Title: Arabidopsis thaliana PAP4 (Probable plastid-lipid-associated protein 4, chloroplastic)

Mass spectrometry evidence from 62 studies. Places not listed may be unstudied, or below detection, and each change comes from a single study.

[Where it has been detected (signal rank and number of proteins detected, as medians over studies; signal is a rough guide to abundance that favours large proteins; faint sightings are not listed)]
* rosette; rank 590 of 3800 (3 studies, 440 to 1200)
* leaf; rank 490 of 2300 (14 studies, middle half 400 to 750)
* seed; rank 720 of 4400 (2 studies, 600 to 840)
* seedling (Arabidopsis thaliana with Actinacidiphila bryophytorum); rank 570 of 2400 (1 study)
* seedling (Arabidopsis thaliana with Actinacidiphila cocklensis); rank 590 of 2400 (1 study)
* leaf epidermis (Arabidopsis thaliana with Fusarium graminearum); rank 730 of 3600 (1 study)
* shoot; rank 840 of 4400 (5 studies, 360 to 2100)
* whole plant; rank 870 of 4600 (5 studies, 330 to 2800)
* leaf epidermis; rank 820 of 3700 (1 study)
* dry seed; rank 750 of 2800 (1 study)
* seedling; rank 900 of 3800 (20 studies, middle half 660 to 1500)
* cell suspension culture; rank 2200 of 4800 (1 study)
* cultured cells; rank 1700 of 2800 (1 study)
* root; rank 4000 of 6600 (3 studies, 2000 to 4900)

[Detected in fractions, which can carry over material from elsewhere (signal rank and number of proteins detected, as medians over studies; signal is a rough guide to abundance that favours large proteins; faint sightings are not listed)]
* shoot, thylakoids; rank 110 of 2600 (1 study)
* chloroplasts; rank 170 of 3700 (1 study)
* leaf, thylakoid membranes; rank 120 of 1100 (3 studies, 94 to 130)
* thylakoid, stroma lamellae; rank 86 of 410 (1 study)
* leaf, thylakoid BN-PAGE band 2; rank 99 of 440 (1 study)
* leaf, thylakoid BN-PAGE band 3; rank 99 of 380 (1 study)
* leaf, thylakoid BN-PAGE band 1; rank 120 of 460 (1 study)
* hypocotyl, cytosol; rank 400 of 2900 (1 study)
* seed, monosomes; rank 1200 of 6300 (1 study)
* seed, polysomes; rank 1500 of 5300 (1 study)

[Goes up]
* 48 h white light vs 0 h (etiolated), in whole seedlings of Arabidopsis thaliana Col-0 grown 3 days in the dark: 1.7× (n=3)
* 72 h white light vs 0 h (etiolated), in whole seedlings of Arabidopsis thaliana Col-0 grown 3 days in the dark: 2.3× (n=3)
* 96 h white light vs 0 h (etiolated), in whole seedlings of Arabidopsis thaliana Col-0 grown 3 days in the dark: 2.2× (n=3)
* light-grown vs dark-grown, in Arabidopsis thaliana cell suspension cultures: 3.4× (n=4)
* carbon starvation vs control with carbon, in Arabidopsis thaliana Col-0 plants: 2.2× (n=4)
* carbon starvation vs control with carbon, in atg7 knockout, in Arabidopsis thaliana plants: 1.7× (n=4)
* carbon starvation vs control with carbon, in atg8 nine-gene mutant, in Arabidopsis thaliana plants: 1.8× (n=4)

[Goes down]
* cold (5 °C, 7 days) in the dark vs 20 °C at standard light, both with dexamethasone, in leaves of hydroponically grown Arabidopsis thaliana Col-0 wild-type plants: 3×
* imbibed (48 h) vs after-ripened seeds, monosomal fraction, in seeds of Arabidopsis thaliana accession Cvi-0: 4.1× (n=3)
* Cvi-0 vs Col-0, imbibed seeds, monosomal fraction, in seeds of Arabidopsis thaliana accession Cvi-0 vs seeds of Arabidopsis thaliana accession Col-0: 2.6× (n=3)
* gun1-101 clpc1 double mutant (20 days) vs wild type (11 days), in seedlings of Arabidopsis thaliana Col-0: 1.5× (n=3)
* 150 mM NaCl for 2 days vs untreated, in Col-0, in seedlings of Arabidopsis thaliana Col-0: 1.5× (n=3)
* lincomycin vs untreated, in Col-0, in 6-day-old Arabidopsis thaliana Col-0 seedlings: 12× (n=3)
* lincomycin vs untreated, in gun1-102 mutant, in 6-day-old Arabidopsis thaliana gun1-102 mutant seedlings: 13× (n=3)
* var1-1 mutant vs wild type, under cold stress at 12 °C, in whole Arabidopsis thaliana plants: 2.6× (n=3)
* proUBQ10::sfGFP-MfnG (OMY-producing) vs wild type, in shoots of 14-day-old Arabidopsis thaliana seedlings grown on MS Gelzan plates: 1.7× (n=3)
* nitrogen starvation vs control with nitrogen, in Arabidopsis thaliana Col-0 plants: 2.2× (n=4)
* nitrogen starvation vs control with nitrogen, in atg5 knockout, in Arabidopsis thaliana plants: 5.1× (n=4)
* nitrogen starvation vs control with nitrogen, in atg7 knockout, in Arabidopsis thaliana plants: 42× (n=4)
* nitrogen starvation vs control with nitrogen, in atg8 nine-gene mutant, in Arabidopsis thaliana plants: 5.3× (n=4)